**Znhit1 Zinc finger HIT domain-containing protein 1 in Mus musculus [Q8R331]**

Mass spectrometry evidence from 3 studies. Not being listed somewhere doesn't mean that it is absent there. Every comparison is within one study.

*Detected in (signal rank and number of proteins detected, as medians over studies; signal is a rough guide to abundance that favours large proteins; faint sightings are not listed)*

microglia — no. 4300 of 7000 (1 study)

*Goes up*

activated vs naive — primary B cells from mouse lymph nodes — quantified only in Activated control (n=3)

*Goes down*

day 3 vs day 0 of reprogramming, wild-type — mouse embryonic fibroblasts and early iPSC colonies during reprogramming with Yamanaka factors — 1.9-fold (n=3)
day 3 vs day 0 of reprogramming, CYLD-deficient — mouse embryonic fibroblasts and early iPSC colonies during reprogramming with Yamanaka factors — 2.7-fold (n=3)